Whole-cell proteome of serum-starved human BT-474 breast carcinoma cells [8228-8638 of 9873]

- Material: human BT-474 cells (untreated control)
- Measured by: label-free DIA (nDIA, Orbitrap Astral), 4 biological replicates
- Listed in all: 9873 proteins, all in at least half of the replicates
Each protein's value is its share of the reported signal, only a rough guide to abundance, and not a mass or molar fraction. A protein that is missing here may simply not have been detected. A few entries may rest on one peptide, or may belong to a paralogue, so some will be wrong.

PIGP: 3.8 ppm; PLCG2: 3.8 ppm; TASP1: 3.8 ppm; ERO1B: 3.8 ppm; VPS9D1: 3.8 ppm; EXOG: 3.8 ppm; PXYLP1: 3.8 ppm; OSBPL7: 3.8 ppm.
STOML1: 3.8 ppm; SALL3: 3.8 ppm; KBTBD6: 3.8 ppm; DBF4: 3.8 ppm; TTC12: 3.8 ppm; STIL: 3.8 ppm; AMOT: 3.8 ppm; TMC6: 3.8 ppm.
PABIR1: 3.8 ppm; PHF20: 3.8 ppm; NEURL4: 3.8 ppm; FBH1: 3.8 ppm; MOCS1: 3.8 ppm; MPZL3: 3.8 ppm; CCDC61: 3.8 ppm; PGPEP1: 3.8 ppm.
ANKRD44: 3.8 ppm; CSRNP2: 3.7 ppm; KALRN: 3.7 ppm; RFWD3: 3.7 ppm; LMBRD1: 3.7 ppm; FZR1: 3.7 ppm; BMF: 3.7 ppm; USP33: 3.7 ppm.
TENT4A: 3.7 ppm; EPB41L4A: 3.7 ppm; AGXT: 3.7 ppm; TSTD2: 3.7 ppm; ASB15: 3.7 ppm; NMNAT3: 3.7 ppm; ETV3: 3.7 ppm; HELB: 3.7 ppm.
RNF135: 3.7 ppm; COQ4: 3.7 ppm; KLHL12: 3.7 ppm; LENG9: 3.7 ppm; TMEM219: 3.7 ppm; BCDIN3D: 3.7 ppm; MINDY1: 3.7 ppm; SNRNP48: 3.7 ppm.
FANCC: 3.7 ppm; IFT81: 3.7 ppm; CADM4: 3.7 ppm; MFSD14A: 3.7 ppm; ALDH1A3: 3.7 ppm; FA2H: 3.7 ppm; EPOP: 3.7 ppm; SARAF: 3.7 ppm.
IRX5: 3.7 ppm; IFITM3: 3.7 ppm; FGF13: 3.7 ppm; LRRC8B: 3.7 ppm; CFLAR: 3.7 ppm; MTRF1L: 3.7 ppm; CDK10: 3.7 ppm; PAX9: 3.7 ppm.
IFT70A: 3.7 ppm; ELAVL2: 3.7 ppm; AZI2: 3.7 ppm; SUV39H2: 3.7 ppm; NHEJ1: 3.7 ppm; RWDD2A: 3.7 ppm; FES: 3.6 ppm; UBOX5: 3.6 ppm.
METAP1D: 3.6 ppm; CELF2: 3.6 ppm; IKZF2: 3.6 ppm; CDK14: 3.6 ppm; PLD1: 3.6 ppm; CCDC125: 3.6 ppm; BORCS8: 3.6 ppm; SETD9: 3.6 ppm.
SNRNP35: 3.6 ppm; RAB3B: 3.6 ppm; SLC6A8: 3.6 ppm; TNKS: 3.6 ppm; EFR3B: 3.6 ppm; SOX11: 3.6 ppm; MYBL2: 3.6 ppm; PLEKHA3: 3.6 ppm.
BLOC1S6: 3.6 ppm; CDC37L1: 3.6 ppm; PLEKHO2: 3.6 ppm; PAQR4: 3.6 ppm; ZNF428: 3.6 ppm; ATAT1: 3.6 ppm; MMP24: 3.6 ppm; KIF7: 3.6 ppm.
PLEKHA8: 3.6 ppm; MPPE1: 3.6 ppm; CRACR2B: 3.6 ppm; ZNF618: 3.6 ppm; RTTN: 3.6 ppm; NFATC3: 3.6 ppm; USP21: 3.6 ppm; EVC2: 3.6 ppm.
ST8SIA6: 3.6 ppm; BTBD10: 3.6 ppm; GLIPR2: 3.6 ppm; HAO2: 3.6 ppm; OGFRL1: 3.6 ppm; BIN1: 3.6 ppm; THAP7: 3.6 ppm; HASPIN: 3.6 ppm.
DCAF8L2: 3.6 ppm; DCD: 3.6 ppm; EPHX2: 3.6 ppm; PARD3B: 3.6 ppm; THAP9: 3.5 ppm; ZBTB18: 3.5 ppm; CD164: 3.5 ppm; JRKL: 3.5 ppm.
SCNN1A: 3.5 ppm; ZDHHC24: 3.5 ppm; SLC12A6: 3.5 ppm; ARHGAP11A: 3.5 ppm; TMEM147: 3.5 ppm; E4F1: 3.5 ppm; TTLL4: 3.5 ppm; UBXN2A: 3.5 ppm.
ZNF330: 3.5 ppm; KCTD11: 3.5 ppm; CASP8AP2: 3.5 ppm; THUMPD2: 3.5 ppm; ZNF250: 3.5 ppm; FANCB: 3.5 ppm; SLC12A8: 3.5 ppm; PDE2A: 3.5 ppm.
RNF168: 3.5 ppm; GPX3: 3.5 ppm; ZNF646: 3.5 ppm; RNF10: 3.5 ppm; FGFR1: 3.5 ppm; CENPP: 3.5 ppm; ZNF654: 3.5 ppm; PIGH: 3.5 ppm.
KRT27: 3.5 ppm; RASSF7: 3.5 ppm; ZNF518A: 3.5 ppm; SFXN5: 3.5 ppm; NXT2: 3.5 ppm; LRP2: 3.5 ppm; N4BP3: 3.5 ppm; KRT73: 3.5 ppm.
ZNF124: 3.5 ppm; HTD2: 3.5 ppm; TTC14: 3.5 ppm; CFAP97: 3.5 ppm; KRT3: 3.4 ppm; NAPEPLD: 3.4 ppm; ITGB1BP1: 3.4 ppm; SIVA1: 3.4 ppm.
KDM8: 3.4 ppm; JADE2: 3.4 ppm; IGFBP2: 3.4 ppm; FAM53C: 3.4 ppm; HLA-E: 3.4 ppm; PHLPP1: 3.4 ppm; TMEM161B: 3.4 ppm; ZDHHC23: 3.4 ppm.
PLEKHG6: 3.4 ppm; OPTN: 3.4 ppm; FAM118A: 3.4 ppm; CTDSP2: 3.4 ppm; ZBTB26: 3.4 ppm; ADAM20: 3.4 ppm; KITLG: 3.4 ppm; FMNL3: 3.4 ppm.
FBXO6: 3.4 ppm; IGSF21: 3.4 ppm; GSTM1: 3.4 ppm; MFHAS1: 3.4 ppm; STARD4: 3.4 ppm; FAM124A: 3.4 ppm; GPBP1L1: 3.4 ppm; ZKSCAN4: 3.4 ppm.
FOXJ2: 3.4 ppm; VPS54: 3.4 ppm; APEX2: 3.4 ppm; KMT5B: 3.4 ppm; WHAMM: 3.4 ppm; HSPG2: 3.4 ppm; ZBTB1: 3.4 ppm; CEP295: 3.4 ppm.
TRPM7: 3.4 ppm; MLH3: 3.4 ppm; GK5: 3.4 ppm; IFT22: 3.4 ppm; BPIFB1: 3.4 ppm; TMEM40: 3.4 ppm; TFE3: 3.4 ppm; FOXO1: 3.4 ppm.
PDE6C: 3.4 ppm; SPIDR: 3.4 ppm; ISG20: 3.4 ppm; BTN3A3: 3.4 ppm; ZSCAN25: 3.4 ppm; HILPDA: 3.4 ppm; ZBTB41: 3.4 ppm; GRK5: 3.4 ppm.
APBA1: 3.4 ppm; POLL: 3.4 ppm; INPP5E: 3.4 ppm; TMEM267: 3.4 ppm; RYR1: 3.4 ppm; CCNG2: 3.4 ppm; CYP4X1: 3.4 ppm; RAB40B: 3.4 ppm.
ZNF410: 3.4 ppm; MPZL2: 3.4 ppm; FAM117A: 3.4 ppm; ZNF273: 3.3 ppm; MSX1: 3.3 ppm; HDAC11: 3.3 ppm; NEK4: 3.3 ppm; CCDC14: 3.3 ppm.
PSD3: 3.3 ppm; TOB2: 3.3 ppm; SFR1: 3.3 ppm; PKD2: 3.3 ppm; TRAK2: 3.3 ppm; RFXAP: 3.3 ppm; GTF3A: 3.3 ppm; FAM76A: 3.3 ppm.
PGAP6: 3.3 ppm; ZRSR2: 3.3 ppm; NACC2: 3.3 ppm; RALGDS: 3.3 ppm; STRIP2: 3.3 ppm; RAB38: 3.3 ppm; IGSF9: 3.3 ppm; TMEM268: 3.3 ppm.
FADS3: 3.3 ppm; LYRM9: 3.3 ppm; TUSC1: 3.3 ppm; PRIMPOL: 3.3 ppm; PARD6A: 3.3 ppm; ABLIM2: 3.3 ppm; SEZ6L2: 3.3 ppm; PHOSPHO2: 3.3 ppm.
NR4A1: 3.3 ppm; ZXDC: 3.3 ppm; TBC1D12: 3.3 ppm; AP5B1: 3.3 ppm; LIMD2: 3.3 ppm; IRF5: 3.3 ppm; CERS1: 3.3 ppm; E2F3: 3.3 ppm.
C18orf21: 3.3 ppm; ERAP2: 3.3 ppm; TATDN2: 3.3 ppm; CCDC85B: 3.3 ppm; SLC2A8: 3.3 ppm; MUC5AC: 3.3 ppm; SCARA3: 3.3 ppm; PRR3: 3.3 ppm.
MARCHF7: 3.3 ppm; COL1A1: 3.3 ppm; ANKRD39: 3.3 ppm; CACNB3: 3.3 ppm; HEXD: 3.3 ppm; CTSO: 3.2 ppm; CCP110: 3.2 ppm; PIGBOS1: 3.2 ppm.
CALCOCO1: 3.2 ppm; GLI2: 3.2 ppm; SP6: 3.2 ppm; RDH12: 3.2 ppm; ABCA3: 3.2 ppm; TMEM18: 3.2 ppm; FRS2: 3.2 ppm; TSNARE1: 3.2 ppm.
ZNF324: 3.2 ppm; MTRF1: 3.2 ppm; ZNF85: 3.2 ppm; SLC35D2: 3.2 ppm; AP1AR: 3.2 ppm; ETFBKMT: 3.2 ppm; ARHGEF38: 3.2 ppm; ZNF696: 3.2 ppm.
ZNF561: 3.2 ppm; SLC25A30: 3.2 ppm; ZNF675: 3.2 ppm; ZNF358: 3.2 ppm; BLTP1: 3.2 ppm; DDI1: 3.2 ppm; SENP2: 3.2 ppm; HERPUD2: 3.2 ppm.
TMEM229B: 3.2 ppm; ALG14: 3.2 ppm; HSPBAP1: 3.2 ppm; PIK3R3: 3.2 ppm; MCTP2: 3.2 ppm; RFX7: 3.2 ppm; RPL39L: 3.2 ppm; SLC25A28: 3.2 ppm.
PLK4: 3.2 ppm; MDM2: 3.2 ppm; CFAP36: 3.2 ppm; LDHD: 3.2 ppm; ZNF878: 3.2 ppm; FRAT2: 3.2 ppm; SEMA3F: 3.2 ppm; BAHD1: 3.1 ppm.
FGGY: 3.1 ppm; CEP63: 3.1 ppm; PER2: 3.1 ppm; PGAP1: 3.1 ppm; TMEM79: 3.1 ppm; EEF1AKMT1: 3.1 ppm; FAM89A: 3.1 ppm; CEP152: 3.1 ppm.
SNX10: 3.1 ppm; ZNF775: 3.1 ppm; CACNG4: 3.1 ppm; CEP104: 3.1 ppm; SLC25A48: 3.1 ppm; SH2B1: 3.1 ppm; TEX44: 3.1 ppm; NDFIP1: 3.1 ppm.
B4GALT2: 3.1 ppm; ATP8B4: 3.1 ppm; TMCC2: 3.1 ppm; RIMKLB: 3.1 ppm; RBAK: 3.1 ppm; PRADC1: 3.1 ppm; ZNF12: 3.1 ppm; IPP: 3.1 ppm.
CETN3: 3.1 ppm; LIPT2: 3.1 ppm; DOCK8: 3.1 ppm; HCAR1: 3.1 ppm; YIPF2: 3.1 ppm; CST4: 3.1 ppm; PNPLA7: 3.1 ppm; SPRY1: 3.1 ppm.
UBE3D: 3.1 ppm; OSCP1: 3.1 ppm; SERGEF: 3.1 ppm; BMI1: 3.1 ppm; TMEM143: 3.1 ppm; RNF170: 3.1 ppm; TEPSIN: 3.1 ppm; NFIL3: 3.1 ppm.
RESF1: 3.1 ppm; SLC9A2: 3.1 ppm; TPGS1: 3.1 ppm; ENDOV: 3.1 ppm; C1orf174: 3.1 ppm; OPLAH: 3.1 ppm; CILK1: 3.1 ppm; CBLN1: 3.1 ppm.
PXK: 3 ppm; F13A1: 3 ppm; JRK: 3 ppm; TET2: 3 ppm; ZNF277: 3 ppm; KLHDC10: 3 ppm; DBP: 3 ppm; MTRFR: 3 ppm.
FHDC1: 3 ppm; FBXO46: 3 ppm; LARP6: 3 ppm; ZNF7: 3 ppm; DONSON: 3 ppm; FANCF: 3 ppm; RTEL1: 3 ppm; SNAPC1: 3 ppm.
CNTN1: 3 ppm; WDR53: 3 ppm; AXIN1: 3 ppm; GALNT16: 3 ppm; SNN: 3 ppm; RNF13: 3 ppm; XPR1: 3 ppm; RNF139: 3 ppm.
PAOX: 3 ppm; ZRANB3: 3 ppm; FAAP100: 3 ppm; CRY2: 3 ppm; SH2B2: 3 ppm; TMEM178B: 3 ppm; PEX2: 3 ppm; CTSK: 3 ppm.
TNK2: 3 ppm; NIN: 3 ppm; ZNF569: 3 ppm; MLF1: 3 ppm; ACSS3: 3 ppm; SLFN12: 3 ppm; N4BP2: 2.9 ppm; GATA4: 2.9 ppm.
KIAA1586: 2.9 ppm; GPATCH3: 2.9 ppm; PLEKHJ1: 2.9 ppm; KATNBL1: 2.9 ppm; SLF2: 2.9 ppm; SFMBT2: 2.9 ppm; SH3PXD2A: 2.9 ppm; PIGG: 2.9 ppm.
GNAZ: 2.9 ppm; PM20D2: 2.9 ppm; PLCD4: 2.9 ppm.